Title: Probable serine hydroxymethyltransferase, cytosolic (SPAC24C9.12c) in Schizosaccharomyces pombe

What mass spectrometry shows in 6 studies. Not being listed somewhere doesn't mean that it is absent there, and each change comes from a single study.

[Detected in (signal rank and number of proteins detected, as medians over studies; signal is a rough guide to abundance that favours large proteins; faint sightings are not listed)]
• cultured cells	#24 of 1800 (4 studies, 13 to 80)

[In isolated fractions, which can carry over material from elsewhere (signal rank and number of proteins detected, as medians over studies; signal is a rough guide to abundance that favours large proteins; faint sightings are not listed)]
• cultured cells, culture medium	#70 of 2800 (1 study)

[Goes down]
• phosphate-free medium for 12 h vs before starvation, in Schizosaccharomyces pombe whole-cell lysates: 1.5-fold
• phosphate-free medium for 24 h vs before starvation, in Schizosaccharomyces pombe whole-cell lysates: 1.8-fold
• phosphate starvation for 12 h vs phosphate-replete medium, in culture medium of Schizosaccharomyces pombe cells grown in defined synthetic medium for 12 h: 1.9-fold (n=3)